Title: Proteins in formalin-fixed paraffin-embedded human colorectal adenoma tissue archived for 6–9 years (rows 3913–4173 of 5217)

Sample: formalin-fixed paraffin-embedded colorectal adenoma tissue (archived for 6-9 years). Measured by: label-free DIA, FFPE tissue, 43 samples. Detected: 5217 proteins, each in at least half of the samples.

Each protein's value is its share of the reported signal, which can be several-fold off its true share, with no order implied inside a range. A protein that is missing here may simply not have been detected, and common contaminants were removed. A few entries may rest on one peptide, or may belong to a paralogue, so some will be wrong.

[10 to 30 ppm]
ABCC1 (Multidrug resistance-associated protein 1); ABCF2 (ATP-binding cassette sub-family F member 2); ABCF3 (ATP-binding cassette sub-family F member 3); ACAD10 (Acyl-CoA dehydrogenase family member 10); ACAT1; ACYP1 (Acylphosphatase-1); ADO (2-aminoethanethiol dioxygenase); AGFG2 (Arf-GAP domain and FG repeat-containing protein 2); ALKBH5 (RNA demethylase ALKBH5); AMDHD2 (N-acetylglucosamine-6-phosphate deacetylase); ANG (Angiogenin); ARHGAP27 (Rho GTPase-activating protein 27); ARHGAP8 (Rho GTPase-activating protein 8); ARID1B (AT-rich interactive domain-containing protein 1B); ARL15 (ADP-ribosylation factor-like protein 15); ASNS (Asparagine synthetase [glutamine-hydrolyzing]); ATG7 (Ubiquitin-like modifier-activating enzyme ATG7); ATP9A (Probable phospholipid-transporting ATPase IIA); ATXN10 (Ataxin-10); ATXN2 (Ataxin-2); BCAR1 (Breast cancer anti-estrogen resistance protein 1); BPNT2 (Golgi-resident adenosine 3',5'-bisphosphate 3'-phosphatase); BRCC3 (Lys-63-specific deubiquitinase BRCC36); BRD3 (Bromodomain-containing protein 3); C1orf198 (Uncharacterized protein C1orf198); CARD19 (Caspase recruitment domain-containing protein 19); CBR4 (3-oxoacyl-[acyl-carrier-protein] reductase); CCDC93 (Coiled-coil domain-containing protein 93); CD82 (CD82 antigen); CDC26 (Anaphase-promoting complex subunit CDC26).
CDC40 (Pre-mRNA-processing factor 17); CDK7 (Cyclin-dependent kinase 7); CIAO1 (Probable cytosolic iron-sulfur protein assembly protein CIAO1); CLASP2 (CLIP-associating protein 2); CMTR1 (Cap-specific mRNA (nucleoside-2'-O-)-methyltransferase 1); CNNM3 (Metal transporter CNNM3); COA4 (Cytochrome c oxidase assembly factor 4 homolog, mitochondrial); COIL (Coilin); COMMD2 (COMM domain-containing protein 2); CORO2A (Coronin-2A); CPE (Carboxypeptidase E); CRELD1 (Protein disulfide isomerase CRELD1); CTTNBP2NL (CTTNBP2 N-terminal-like protein); CUL2 (Cullin-2); CWC22 (Pre-mRNA-splicing factor CWC22 homolog); DAPK2 (Death-associated protein kinase 2); DCAF13 (DDB1- and CUL4-associated factor 13); DCAKD (Dephospho-CoA kinase domain-containing protein); DCK (Deoxycytidine kinase); DDX54 (ATP-dependent RNA helicase DDX54); DHRS7B (Dehydrogenase/reductase SDR family member 7B); DIDO1 (Death-inducer obliterator 1); DNAJC1 (DnaJ homolog subfamily C member 1); DNAJC30 (DnaJ homolog subfamily C member 30, mitochondrial); DUS3L (tRNA-dihydrouridine(47) synthase [NAD(P)(+)]-like); DYNLT1 (Dynein light chain Tctex-type 1); EFNB1 (Ephrin-B1); EIF2AK2 (Interferon-induced, double-stranded RNA-activated protein kinase); EMC10 (ER membrane protein complex subunit 10); EMC3 (ER membrane protein complex subunit 3).
EPHA2 (Ephrin type-A receptor 2); ETV6 (Transcription factor ETV6); EXD2 (Exonuclease 3'-5' domain-containing protein 2); EXOSC4 (Exosome complex component RRP41); FA2H (Fatty acid 2-hydroxylase); FAM114A1 (Protein NOXP20); FAM234A (Protein FAM234A); FARP1 (FERM, ARHGEF and pleckstrin domain-containing protein 1); FHIP2A (FHF complex subunit HOOK interacting protein 2A); FKBP10 (Peptidyl-prolyl cis-trans isomerase FKBP10); FKBP15 (FK506-binding protein 15); FOCAD (Focadhesin); FUNDC2 (FUN14 domain-containing protein 2); GALNT5 (Polypeptide N-acetylgalactosaminyltransferase 5); GALT (Galactose-1-phosphate uridylyltransferase); GAN (Gigaxonin); GBP2 (Guanylate-binding protein 2); GCC2 (GRIP and coiled-coil domain-containing protein 2); GET4 (Golgi to ER traffic protein 4 homolog); GFM2 (Ribosome-releasing factor 2, mitochondrial); GHDC (GH3 domain-containing protein); GLTP (Glycolipid transfer protein); GNG7 (Guanine nucleotide-binding protein G(I)/G(S)/G(O) subunit gamma-7); GOLGB1 (Golgin subfamily B member 1); GSTA1/GSTA2 (Glutathione S-transferase A1); GSTT1 (Glutathione S-transferase theta-1); GTF3C3 (General transcription factor 3C polypeptide 3); H3BN98 (40S ribosomal protein S15a); HBS1L (HBS1-like protein); HMOX1 (Heme oxygenase 1).
HPF1 (Histone PARylation factor 1); IFITM3 (Interferon-induced transmembrane protein 3); IGLV4-69 (Immunoglobulin lambda variable 4-69); INPP1 (Inositol polyphosphate 1-phosphatase); INPP5D (Phosphatidylinositol 3,4,5-trisphosphate 5-phosphatase 1); INSR (Insulin receptor); INTS5 (Integrator complex subunit 5); ITCH (E3 ubiquitin-protein ligase Itchy homolog); ITM2B (Integral membrane protein 2B); ITM2C (Integral membrane protein 2C); ITPRID2 (Protein ITPRID2); KANK2 (KN motif and ankyrin repeat domain-containing protein 2); KIF16B (Kinesin-like protein KIF16B); KLC2 (Kinesin light chain 2); L1RE1 (LINE-1 retrotransposable element ORF1 protein); LARP4 (La-related protein 4); LEO1 (RNA polymerase-associated protein LEO1); LETMD1 (LETM1 domain-containing protein 1); LMOD1 (Leiomodin-1); LRATD2 (Protein LRATD2); LRCH1 (Leucine-rich repeat and calponin homology domain-containing protein 1); LYRM4 (LYR motif-containing protein 4); MAN2C1 (Alpha-mannosidase 2C1); MAPK9 (Mitogen-activated protein kinase 9); MAPRE2 (Microtubule-associated protein RP/EB family member 2); MBD1 (Methyl-CpG-binding domain protein 1); MDC1 (Mediator of DNA damage checkpoint protein 1); MEAF6 (Chromatin modification-related protein MEAF6); MED20 (Mediator of RNA polymerase II transcription subunit 20); MED23 (Mediator of RNA polymerase II transcription subunit 23).
MFSD6 (Major facilitator superfamily domain-containing protein 6); MMGT1 (ER membrane protein complex subunit 5); MMP14 (Matrix metalloproteinase-14); MMTAG2 (Multiple myeloma tumor-associated protein 2); MOV10 (Helicase MOV-10); MRM1 (rRNA methyltransferase 1, mitochondrial); MRPL33 (Large ribosomal subunit protein bL33m); MRPS2 (Small ribosomal subunit protein uS2m); MT-CO3 (Cytochrome c oxidase subunit 3); MTOR (Serine/threonine-protein kinase mTOR); MYD88 (Myeloid differentiation primary response protein MyD88); NARS; NCF1B/NCF1 (Putative neutrophil cytosol factor 1B); NCOR1 (Nuclear receptor corepressor 1); NECTIN1 (Nectin-1); NRDC (Nardilysin); NT5DC2 (5'-nucleotidase domain-containing protein 2); NUB1 (NEDD8 ultimate buster 1); NUDT9 (ADP-ribose pyrophosphatase, mitochondrial); NUP62 (Nuclear pore glycoprotein p62); ODR4 (Protein odr-4 homolog); OSBPL8 (Oxysterol-binding protein-related protein 8); PAFAH2 (Platelet-activating factor acetylhydrolase 2, cytoplasmic); PARN (Poly(A)-specific ribonuclease PARN); PBRM1 (Protein polybromo-1); PDLIM4 (PDZ and LIM domain protein 4); PDP1 ([Pyruvate dehydrogenase [acetyl-transferring]]-phosphatase 1, mitochondrial); PELO (Protein pelota homolog); PGGT1B (Geranylgeranyl transferase type-1 subunit beta); PGLYRP2 (N-acetylmuramoyl-L-alanine amidase).
PHF14 (PHD finger protein 14); PHF8 (Histone lysine demethylase PHF8); PI4KA (Phosphatidylinositol 4-kinase alpha); PIK3C2A (Phosphatidylinositol 4-phosphate 3-kinase C2 domain-containing subunit alpha); PLCG2 (1-phosphatidylinositol 4,5-bisphosphate phosphodiesterase gamma-2); PLEKHA7 (Pleckstrin homology domain-containing family A member 7); PLRG1 (Pleiotropic regulator 1); PLSCR1 (Phospholipid scramblase 1); PLVAP (Plasmalemma vesicle-associated protein); PNO1 (RNA-binding protein PNO1); POGLUT3 (Protein O-glucosyltransferase 3); POLD3 (DNA polymerase delta subunit 3); PPAN (Suppressor of SWI4 1 homolog); PPFIA1 (Liprin-alpha-1); PPFIBP2 (Liprin-beta-2); PPP1R12C (Protein phosphatase 1 regulatory subunit 12C); PPP1R2B/PPP1R2 (Protein phosphatase inhibitor 2 family member B); PPP4R2 (Serine/threonine-protein phosphatase 4 regulatory subunit 2); PPP4R3A (Serine/threonine-protein phosphatase 4 regulatory subunit 3A); PPP6R2 (Serine/threonine-protein phosphatase 6 regulatory subunit 2); PRKG1 (cGMP-dependent protein kinase 1); PRR15L (Proline-rich protein 15-like protein); PRUNE2 (Protein prune homolog 2); PSIP1 (PC4 and SFRS1-interacting protein); PSMG1 (Proteasome assembly chaperone 1); PUM2 (Pumilio homolog 2); RAB9A (Ras-related protein Rab-9A); RABGEF1 (Rab5 GDP/GTP exchange factor); RANBP9 (Ran-binding protein 9); RASA1 (Ras GTPase-activating protein 1).
RASAL1 (RasGAP-activating-like protein 1); RBM12B (RNA-binding protein 12B); RBM27 (RNA-binding protein 27); RBM28 (RNA-binding protein 28); RBM42 (RNA-binding protein 42); REPIN1 (DNA-binding protein REPIN1); REPS2 (RalBP1-associated Eps domain-containing protein 2); RNASE4 (Ribonuclease 4); RNF20 (E3 ubiquitin-protein ligase BRE1A); RPRD2 (Regulation of nuclear pre-mRNA domain-containing protein 2); RRAGB/RRAGA (Ras-related GTP-binding protein B); RRM2B (Ribonucleoside-diphosphate reductase subunit M2 B); RRP1B (Ribosomal RNA processing protein 1 homolog B); RSF1 (Remodeling and spacing factor 1); SAMD1 (Sterile alpha motif domain-containing protein 1); SBF1 (Myotubularin-related protein 5); SCAMP1 (Secretory carrier-associated membrane protein 1); SDF4 (45 kDa calcium-binding protein); SELENOS (Selenoprotein S); SFT2D2 (Vesicle transport protein SFT2B); SHFL (Shiftless antiviral inhibitor of ribosomal frameshifting protein); SLC12A9 (Solute carrier family 12 member 9); SLC30A9 (Proton-coupled zinc antiporter SLC30A9, mitochondrial); SLC33A1 (Acetyl-coenzyme A transporter 1); SLTM (SAFB-like transcription modulator); SLX9 (Ribosome biogenesis protein SLX9 homolog); SMG8 (Nonsense-mediated mRNA decay factor SMG8); SPATA20 (Spermatogenesis-associated protein 20); SPOUT1 (28S rRNA (uridine-N(3))-methyltransferase); SRRM1 (Serine/arginine repetitive matrix protein 1).
STAM (Signal transducing adapter molecule 1); STAM2 (Signal transducing adapter molecule 2); STAT6 (Signal transducer and activator of transcription 6); STEAP3 (Metalloreductase STEAP3); STK4 (Serine/threonine-protein kinase 4); STRN3 (Striatin-3); STX6 (Syntaxin-6); SUMO2 (Small ubiquitin-related modifier 2); SVIL (Supervillin); SYAP1 (Synapse-associated protein 1); SYNPO2 (Synaptopodin-2); TANK (TRAF family member-associated NF-kappa-B activator); TBC1D10A (TBC1 domain family member 10A); TC2N (Tandem C2 domains nuclear protein); TEX10 (Testis-expressed protein 10); TGFBRAP1 (Transforming growth factor-beta receptor-associated protein 1); THOC3 (THO complex subunit 3); TMEM176B (Transmembrane protein 176B); TMEM201 (Transmembrane protein 201); TMPPE (Transmembrane protein with metallophosphoesterase domain); TOR1AIP2 (Torsin-1A-interacting protein 2); TRABD (TraB domain-containing protein); TRIM16 (Tripartite motif-containing protein 16); TRIM56 (E3 ubiquitin-protein ligase TRIM56); TRMT1 (tRNA (guanine(26)-N(2))-dimethyltransferase); TTC9C (Tetratricopeptide repeat protein 9C); UBE3C (Ubiquitin-protein ligase E3C); UCK2 (Uridine-cytidine kinase 2); UNC119B (Protein unc-119 homolog B); UNG (Uracil-DNA glycosylase).
URI1 (Unconventional prefoldin RPB5 interactor 1); USP19 (Ubiquitin carboxyl-terminal hydrolase 19); USP24 (Ubiquitin carboxyl-terminal hydrolase 24); USP8 (Ubiquitin carboxyl-terminal hydrolase 8); UTP20 (Small subunit processome component 20 homolog); UTP3 (Something about silencing protein 10); VPS33B (Vacuolar protein sorting-associated protein 33B); VPS72 (Vacuolar protein sorting-associated protein 72 homolog); VWF (von Willebrand factor); WAS (Actin nucleation-promoting factor WAS); WDR74 (WD repeat-containing protein 74); XAB2 (Pre-mRNA-splicing factor SYF1); XPO5 (Exportin-5); XPOT (Exportin-T); XRN1 (5'-3' exoribonuclease 1); YTHDC2 (3'-5' RNA helicase YTHDC2); ZC3H18 (Zinc finger CCCH domain-containing protein 18); ZDHHC13 (Palmitoyltransferase ZDHHC13); ZKSCAN1 (Zinc finger protein with KRAB and SCAN domains 1); ZMPSTE24 (CAAX prenyl protease 1 homolog); ZZEF1 (Zinc finger ZZ-type and EF-hand domain-containing protein 1).